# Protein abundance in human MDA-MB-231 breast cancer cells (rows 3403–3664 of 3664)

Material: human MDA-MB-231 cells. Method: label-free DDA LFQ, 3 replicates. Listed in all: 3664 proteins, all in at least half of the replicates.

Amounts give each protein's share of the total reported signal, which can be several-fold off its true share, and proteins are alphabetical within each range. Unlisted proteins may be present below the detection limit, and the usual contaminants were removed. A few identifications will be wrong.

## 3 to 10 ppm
gene name,protein
AACS,Acetoacetyl-CoA synthetase
ABI2,Abl interactor 2
ACAD8,"Isobutyryl-CoA dehydrogenase, mitochondrial"
AKAP9,A-kinase anchor protein 9
ALG9,"Alpha-1,2-mannosyltransferase ALG9"
ANAPC1,Anaphase-promoting complex subunit 1
ANKRD52,Serine/threonine-protein phosphatase 6 regulatory ankyrin repeat subunit C
ANO6,Anoctamin-6
AP1S2,AP-1 complex subunit sigma-2
APOOL,MICOS complex subunit MIC27
ARFRP1,ADP-ribosylation factor-related protein 1
ARIH1,E3 ubiquitin-protein ligase ARIH1
ARK2N,Protein ARK2N
B3GAT3,Galactosylgalactosylxylosylprotein 3-beta-glucuronosyltransferase 3
BCAR3,Breast cancer anti-estrogen resistance protein 3
BCL2L13,Bcl-2-like protein 13
BNIP1,Vesicle transport protein SEC20
BRCC3,Lys-63-specific deubiquitinase BRCC36
CAPN7,Calpain-7
CASP7,Caspase-7
CCDC93,Coiled-coil domain-containing protein 93
CCZ1/CCZ1B,Vacuolar fusion protein CCZ1 homolog
CDC16,Cell division cycle protein 16 homolog
CDK12,Cyclin-dependent kinase 12
CDK13,Cyclin-dependent kinase 13
CDS2,Phosphatidate cytidylyltransferase 2
CETN3,Centrin-3
CFAP298,Cilia- and flagella-associated protein 298
CGGBP1,CGG triplet repeat-binding protein 1
CHMP7,Charged multivesicular body protein 7
CNOT3,CCR4-NOT transcription complex subunit 3
COG1,Conserved oligomeric Golgi complex subunit 1
COG4,Conserved oligomeric Golgi complex subunit 4
CPT2,"Carnitine O-palmitoyltransferase 2, mitochondrial"
CREG1,Protein CREG1
CRELD2,Protein disulfide isomerase CRELD2
CRLF3,Cytokine receptor-like factor 3
DAB2IP,Disabled homolog 2-interacting protein
DCAF8,DDB1- and CUL4-associated factor 8
DENND10/DENND10P1,DENN domain-containing protein 10
DHX37,Probable ATP-dependent RNA helicase DHX37
DMAP1,DNA methyltransferase 1-associated protein 1
DNASE2,Deoxyribonuclease-2-alpha
EARS2,"Nondiscriminating glutamyl-tRNA synthetase EARS2, mitochondrial"
ECD,Protein ecdysoneless homolog
EGLN1,Egl nine homolog 1
EIPR1,EARP and GARP complex-interacting protein 1
ENDOG,"Endonuclease G, mitochondrial"
EPG5,Ectopic P granules protein 5 homolog
ERC1,ELKS/Rab6-interacting/CAST family member 1
ERCC2,General transcription and DNA repair factor IIH helicase subunit XPD
EVI2B,Protein EVI2B
FAM114A2,Protein FAM114A2
FAM210A,Protein FAM210A
FAR1,Fatty acyl-CoA reductase 1
FBXL18,F-box/LRR-repeat protein 18
FMNL1,Formin-like protein 1
FOXRED1,FAD-dependent oxidoreductase domain-containing protein 1
FRMD6,FERM domain-containing protein 6
FTO,Alpha-ketoglutarate-dependent dioxygenase FTO
FUCA2,Plasma alpha-L-fucosidase
GABPA,GA-binding protein alpha chain
GALM,Galactose mutarotase
GCDH,"Glutaryl-CoA dehydrogenase, mitochondrial"
GLA,Alpha-galactosidase A
GNAQ,Guanine nucleotide-binding protein G(q) subunit alpha
GOLT1B,Vesicle transport protein GOT1B
GSTM2,Glutathione S-transferase Mu 2
GSTT2B/GSTT2,Glutathione S-transferase theta-2B
GTF2E1,General transcription factor IIE subunit 1
GTF2H1,General transcription factor IIH subunit 1
GTF3C1,General transcription factor 3C polypeptide 1
GTPBP10,GTP-binding protein 10
HAUS6,HAUS augmin-like complex subunit 6
HDDC2,5'-deoxynucleotidase HDDC2
HDHD3,Haloacid dehalogenase-like hydrolase domain-containing protein 3
HECTD3,E3 ubiquitin-protein ligase HECTD3
HSPA13,Heat shock 70 kDa protein 13
HTT,Huntingtin
HYI,Putative hydroxypyruvate isomerase
IBA57,"Iron-sulfur cluster assembly factor IBA57, mitochondrial"
INCENP,Inner centromere protein
INPP1,Inositol polyphosphate 1-phosphatase
INTS1,Integrator complex subunit 1
JUND,Transcription factor JunD
KEAP1,Kelch-like ECH-associated protein 1
KIF22,Kinesin-like protein KIF22
KNSTRN,Small kinetochore-associated protein
KNTC1,Kinetochore-associated protein 1
KRAS,GTPase KRas
LGMN,Legumain
LRCH4,Leucine-rich repeat and calponin homology domain-containing protein 4
MAFF,Transcription factor MafF
MAP3K20,Mitogen-activated protein kinase kinase kinase 20
MAPK9/MAPK10,Mitogen-activated protein kinase 9
ME3,"NADP-dependent malic enzyme, mitochondrial"
MED16,Mediator of RNA polymerase II transcription subunit 16
MED4,Mediator of RNA polymerase II transcription subunit 4
MFN1,Mitofusin-1
MINPP1,Multiple inositol polyphosphate phosphatase 1
MIPEP,Mitochondrial intermediate peptidase
MMTAG2,Multiple myeloma tumor-associated protein 2
MNAT1,CDK-activating kinase assembly factor MAT1
MORF4L2,Mortality factor 4-like protein 2
MOV10,Helicase MOV-10
MPDZ,Multiple PDZ domain protein
MRGBP,MRG/MORF4L-binding protein
MRPL10,Large ribosomal subunit protein uL10m
MRPL17,Large ribosomal subunit protein bL17m
MRPS14,Small ribosomal subunit protein uS14m
MZT2A/MZT2B,Mitotic-spindle organizing protein 2A
NAF1,H/ACA ribonucleoprotein complex non-core subunit NAF1
NCAPG2,Condensin-2 complex subunit G2
NDE1,Nuclear distribution protein nudE homolog 1
NISCH,Nischarin
NIT1,Deaminated glutathione amidase
NOA1,Nitric oxide-associated protein 1
NOP9,Nucleolar protein 9
NSUN5,28S rRNA (cytosine-C(5))-methyltransferase
NT5C,"5'(3')-deoxyribonucleotidase, cytosolic type"
OTUD6B,Deubiquitinase OTUD6B
P3H2,Prolyl 3-hydroxylase 2
PATL1,Protein PAT1 homolog 1
PEX11B,Peroxisomal membrane protein 11B
PIK3R4,Phosphoinositide 3-kinase regulatory subunit 4
PKMYT1,Membrane-associated tyrosine- and threonine-specific cdc2-inhibitory kinase
PM20D2,Xaa-Arg dipeptidase
POLRMT,"DNA-directed RNA polymerase, mitochondrial"
PRKAB1,5'-AMP-activated protein kinase subunit beta-1
PROCR,Endothelial protein C receptor
PRPF38B,Pre-mRNA-splicing factor 38B
PRXL2B,Prostamide/prostaglandin F synthase
PTGR2,Prostaglandin reductase 2
PTPN2,Tyrosine-protein phosphatase non-receptor type 2
RAB23,Ras-related protein Rab-23
RAB27B,Ras-related protein Rab-27B
RANBP9,Ran-binding protein 9
RFC1,Replication factor C subunit 1
RIGI,Antiviral innate immune response receptor RIG-I
RIN1,Ras and Rab interactor 1
RINT1,RAD50-interacting protein 1
RNF181,E3 ubiquitin-protein ligase RNF181
RP2,Protein XRP2
RUNX1,Runt-related transcription factor 1
RXRA,Retinoic acid receptor RXR-alpha
SCARB1,Scavenger receptor class B member 1
SDC4,Syndecan-4
SGPP1,Sphingosine-1-phosphate phosphatase 1
SH2D4A,SH2 domain-containing protein 4A
SH3BP4,SH3 domain-binding protein 4
SHPK,Sedoheptulokinase
SIL1,Nucleotide exchange factor SIL1
SLC30A7,Zinc transporter 7
SMURF2,E3 ubiquitin-protein ligase SMURF2
SMYD3,Histone-lysine N-methyltransferase SMYD3
SNX4,Sorting nexin-4
SNX8,Sorting nexin-8
SPAG1,Sperm-associated antigen 1
SRPK2,SRSF protein kinase 2
SUGP1,SURP and G-patch domain-containing protein 1
TAF10,Transcription initiation factor TFIID subunit 10
TBC1D15,TBC1 domain family member 15
TIGAR,"Fructose-2,6-bisphosphatase TIGAR"
TIMM17A,Mitochondrial import inner membrane translocase subunit Tim17-A
TLK2,Serine/threonine-protein kinase tousled-like 2
TMED1,Transmembrane emp24 domain-containing protein 1
TMEM161A,Transmembrane protein 161A
TMEM87A,Transmembrane protein 87A
TNFAIP8,Tumor necrosis factor alpha-induced protein 8
TRABD,TraB domain-containing protein
TRIM24,Transcription intermediary factor 1-alpha
TRNT1,"CCA tRNA nucleotidyltransferase 1, mitochondrial"
TSC22D4,TSC22 domain family protein 4
TSPAN14,Tetraspanin-14
TSR2,Pre-rRNA-processing protein TSR2 homolog
TSTD1,Thiosulfate:glutathione sulfurtransferase
UBE2G1,Ubiquitin-conjugating enzyme E2 G1
UBE4B,Ubiquitin conjugation factor E4 B
UGT8,2-hydroxyacylsphingosine 1-beta-galactosyltransferase
URB2,Unhealthy ribosome biogenesis protein 2 homolog
URGCP,Up-regulator of cell proliferation
USP11,Ubiquitin carboxyl-terminal hydrolase 11
USP22/USP27X,Ubiquitin carboxyl-terminal hydrolase 22
USP4,Ubiquitin carboxyl-terminal hydrolase 4
VEZF1,Vascular endothelial zinc finger 1
VPS52,Vacuolar protein sorting-associated protein 52 homolog
VPS53,Vacuolar protein sorting-associated protein 53 homolog
WNK1,Serine/threonine-protein kinase WNK1
YEATS4,YEATS domain-containing protein 4

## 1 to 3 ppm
symbol,protein name
ADAM15,Disintegrin and metalloproteinase domain-containing protein 15
AGRN,Agrin
ANAPC5,Anaphase-promoting complex subunit 5
ARHGEF28,Rho guanine nucleotide exchange factor 28
ATP6V0A2,V-type proton ATPase 116 kDa subunit a 2
BCKDHB,"2-oxoisovalerate dehydrogenase subunit beta, mitochondrial"
CCNH,Cyclin-H
CDCA8,Borealin
COMMD10,COMM domain-containing protein 10
COMMD5,COMM domain-containing protein 5
DCAF16,DDB1- and CUL4-associated factor 16
DDX55,ATP-dependent RNA helicase DDX55
DNTTIP1,Deoxynucleotidyltransferase terminal-interacting protein 1
DPH2,2-(3-amino-3-carboxypropyl)histidine synthase subunit 2
ELOA,Elongin-A
EXOC6B,Exocyst complex component 6B
FMNL2/FMNL3,Formin-like protein 2
GAK,Cyclin-G-associated kinase
GTF2E2,Transcription initiation factor IIE subunit beta
GTF2H3,General transcription factor IIH subunit 3
H6PD,GDH/6PGL endoplasmic bifunctional protein
HFE,Hereditary hemochromatosis protein
HMGCS1,"Hydroxymethylglutaryl-CoA synthase, cytoplasmic"
IL6ST,Interleukin-6 receptor subunit beta
INTS14,Integrator complex subunit 14
KTI12,Protein KTI12 homolog
LAMA5,Laminin subunit alpha-5
LRCH3,DISP complex protein LRCH3
LRRC8E,Volume-regulated anion channel subunit LRRC8E
LTV1,Protein LTV1 homolog
MDN1,Midasin
MED23,Mediator of RNA polymerase II transcription subunit 23
MON2,Protein MON2 homolog
MRPS15,Small ribosomal subunit protein uS15m
NANP,N-acylneuraminate-9-phosphatase
NEDD4,E3 ubiquitin-protein ligase NEDD4
NFATC2IP,NFATC2-interacting protein
NFYC,Nuclear transcription factor Y subunit gamma
NT5DC2,5'-nucleotidase domain-containing protein 2
OSBPL11,Oxysterol-binding protein-related protein 11
PEX3,Peroxisomal biogenesis factor 3
PI4KA,Phosphatidylinositol 4-kinase alpha
PIK3C3,Phosphatidylinositol 3-kinase catalytic subunit type 3
PPOX,Protoporphyrinogen oxidase
PTCD1,"Pentatricopeptide repeat-containing protein 1, mitochondrial"
PTPRG,Receptor-type tyrosine-protein phosphatase gamma
Q6ZSR9,Uncharacterized protein FLJ45252
REEP6,Receptor expression-enhancing protein 6
RNF14,E3 ubiquitin-protein ligase RNF14
SAMD9,Sterile alpha motif domain-containing protein 9
SBNO1,Protein strawberry notch homolog 1
SCYL2,SCY1-like protein 2
SEMA3C,Semaphorin-3C
SKA3,Spindle and kinetochore-associated protein 3
SLX9,Ribosome biogenesis protein SLX9 homolog
SMAD4,Mothers against decapentaplegic homolog 4
SNX15,Sorting nexin-15
SPTLC3,Serine palmitoyltransferase 3
STAT6,Signal transducer and activator of transcription 6
STX16,Syntaxin-16
TAB1,TGF-beta-activated kinase 1 and MAP3K7-binding protein 1
TAF7,Transcription initiation factor TFIID subunit 7
TBC1D24,TBC1 domain family member 24
TELO2,Telomere length regulation protein TEL2 homolog
TRADD,Tumor necrosis factor receptor type 1-associated DEATH domain protein
TTK,Dual specificity protein kinase TTK
UBL7,Ubiquitin-like protein 7
URB1,Nucleolar pre-ribosomal-associated protein 1
VCPIP1,Deubiquitinating protein VCPIP1
VIPAS39,Spermatogenesis-defective protein 39 homolog
VPS25,Vacuolar protein-sorting-associated protein 25
ZC3HC1,Zinc finger C3HC-type protein 1
ZNF638,Zinc finger protein 638